Roseburia intestinalis L1-82 intracellular proteins on acetylated galactoglucomannan versus glucose

Roseburia intestinalis L1-82, a butyrate-producing Firmicute from the human gut, was grown anaerobically in YCFA broth with either glucose or acetylated galactoglucomannan (AcGGM) as the only added carbon source. AcGGM is a β-mannan, a plant cell-wall hemicellulose found in the human diet. The bacterium breaks β-mannans down using enzymes encoded in two mannan utilization loci. Intracellular proteins from mid-exponential cells were compared by label-free mass spectrometry.

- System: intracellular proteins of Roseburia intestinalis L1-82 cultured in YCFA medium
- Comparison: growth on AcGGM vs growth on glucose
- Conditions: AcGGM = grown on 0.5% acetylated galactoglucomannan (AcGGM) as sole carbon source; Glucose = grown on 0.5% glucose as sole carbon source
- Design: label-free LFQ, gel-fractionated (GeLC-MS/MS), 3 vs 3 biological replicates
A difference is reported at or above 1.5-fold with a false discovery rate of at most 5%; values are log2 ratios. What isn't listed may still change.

Of 1319 proteins tested, 52 were higher and 15 lower in “AcGGM” than in “Glucose”.

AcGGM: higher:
ROSINTL182_05478 (ABC transporter, permease protein) [C7G6G5]: +9.1; araQ_3 (ABC transporter, permease protein) [C7G6G4]: +7.8; RIL182_01188 (Glycosyl hydrolase, family 43) [C7GE41]: +7.4; ROSINTL182_07683 (Fibronectin type III domain protein) [C7GCP5]: +6.6; ROSINTL182_05475 (4-O-beta-D-mannosyl-D-glucose phosphorylase) [C7G6G2]: +6.1; msmE (ABC transporter, solute-binding protein) [C7G6G6]: +5.7; bglB_2 (Glycosyl hydrolase family 3 N-terminal domain protein) [C7GCP6]: +5.6; RIL182_01193 (Uncharacterized protein) [C7GE35]: +5.6; RIL182_01100 (Beta-1,4-mannooligosaccharide phosphorylase) [C7G6G1]: +5.0.
ROSINTL182_08199 (ABC transporter, solute-binding protein) [C7GE47]: +4.8; bglB_1 (Bacteriocin-type signal sequence) [C7GCP7]: +4.7; ROSINTL182_08203 (beta-galactosidase) [C7GE51]: +4.3; axe2 (Acetylxylan esterase) [C7G6F8]: +4.2; RIL182_02409 (Solute-binding protein) [C7G9Z7]: +4.0; cycB_1 (ABC transporter, solute-binding protein) [C7GE38]: +3.8; ribH (6,7-dimethyl-8-ribityllumazine synthase) [C7GB09]: +3.7; ROSINTL182_08557 (Glycosylase) [C7GF52]: +3.6; RIL182_01477 (ABC transporter, solute-binding protein) [C7GF55]: +3.5.
fabD (Malonyl CoA-acyl carrier protein transacylase) [C7G5L1]: +3.0; flgE (Flagellar hook protein FlgE) [C7GBV3]: +3.0; RIL182_01766 (ABC transporter, solute-binding protein) [C7GCG3]: +2.9; ROSINTL182_08140 (ABC transporter substrate-binding protein) [C7GDY8]: +2.8; guaD (Guanine deaminase) [C7G674]: +2.8; pgcA_1 (Phosphoglucomutase) [C7G6G9]: +2.8; ROSINTL182_08707 (ABC transporter, solute-binding protein) [C7GFK0]: +2.7; ROSINTL182_08139 (ABC transporter, solute-binding protein) [C7GDY7]: +2.7; ybiT_2 (ABC transporter ATP-binding protein YbiT) [C7GD85]: +2.6.
RIL182_02787 (Uncharacterized protein) [C7GEF1]: +2.6; RIL182_01249 (EDD domain protein, DegV family) [C7GDS7]: +2.5; panB (3-methyl-2-oxobutanoate hydroxymethyltransferase) [C7GCJ1]: +2.5; xfp (Probable phosphoketolase) [C7G8L8]: +2.5; glpP (Glycerol uptake operon antiterminator regulatory protein) [C7GAT0]: +2.2; ROSINTL182_08143 (Glycosyltransferase family 36) [C7GDZ1]: +2.2; ROSINTL182_08991 (TOBE domain protein) [C7GGC3]: +2.1; RIL182_02774 (Gp5/Type VI secretion system Vgr protein OB-fold domain-containing protein) [C7GED6]: +2.1; RIL182_02279 (Mu-Gam protein, DNA end protection) [C7GC36]: +2.1.
RIL182_02788 (von Willebrand factor type A domain protein) [C7GEF2]: +2.0; ROSINTL182_07549 (ABC transmembrane type-1 domain-containing protein) [C7GCB4]: +2.0; ROSINTL182_08992 (ABC transporter, ATP-binding protein) [C7GGC4]: +2.0; ROSINTL182_08144 (Glycosyl hydrolase 94 catalytic domain-containing protein) [C7GDZ2]: +1.9; RIL182_02928 (Uncharacterized protein) [C7GAD6]: +1.9; scrR (Sucrose operon repressor) [C7G907]: +1.9; ROSINTL182_05470 (Glycosyl hydrolase, family 1) [C7G6F7]: +1.9; manA (Phosphohexomutase) [C7G6F6]: +1.9; fsa (Probable transaldolase) [C7GDM0]: +1.8.
RIL182_01630 (DegV domain-containing protein) [C7G7Z9]: +1.8; cbgA (Beta-galactosidase) [C7GE32]: +1.6; araA (L-arabinose isomerase) [C7GDM1]: +1.6; ROSINTL182_05888 (ABC transporter, solute-binding protein) [C7G7L4]: +1.5; LYS1 (Carboxynorspermidine synthase) [C7GAJ7]: +1.4; thrC (Threonine synthase) [C7GDG6]: +1.3; agaSK_1 (Alpha-galactosidase) [C7G6G8]: +1.0.

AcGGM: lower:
ROSINTL182_05287 (Transcriptional regulator, DeoR family) [C7G5X8]: -4.4; ROSINTL182_05285 (Phosphoenolpyruvate-dependent sugar phosphotransferase system, EIIA 2) [C7G5X6]: -4.1; eno (Enolase) [C7G8A2]: -3.5; ptsP (Phosphoenolpyruvate-protein phosphotransferase) [C7G5X4]: -3.1; ROSINTL182_09548 (CTP synthase (glutamine hydrolyzing)) [C7GHX7]: -2.4; mglC (Branched-chain amino acid ABC transporter, permease protein) [C7G6J2]: -2.3; pyrG (CTP synthase (glutamine hydrolyzing)) [C7GHX6]: -2.1; pfkB (Tagatose-6-phosphate kinase) [C7G5X7]: -2.1; pyrI (Aspartate carbamoyltransferase regulatory chain) [C7GGL8]: -2.0; mglA_1 (Ribose/galactose/methyl galactoside import ATP-binding protein) [C7G6J3]: -1.7.
macB_3 (Efflux ABC transporter, permease protein) [C7GAD1]: -1.6; mcpA (Methyl-accepting chemotaxis protein McpA) [C7G6I0]: -1.6; RIL182_01085 (DUF1700 domain-containing protein) [C7G6H5]: -1.5; RIL182_01086 (DUF4097 domain-containing protein) [C7G6H4]: -1.3; fba (Fructose-1,6-bisphosphate aldolase, class II) [C7G5D8]: -0.9.

Proteins that rise on AcGGM include ABC transporter permeases and solute-binding proteins, a 4-O-β-D-mannosyl-D-glucose phosphorylase, a β-1,4-mannooligosaccharide phosphorylase and an acetylxylan esterase. Together these fit import of mannan-derived oligosaccharides, removal of acetyl groups and phosphorolysis inside the cell. Phosphotransferase system components and a DeoR-family regulator fall, as expected when glucose uptake is no longer needed; the largest folds reflect proteins barely detected in one condition.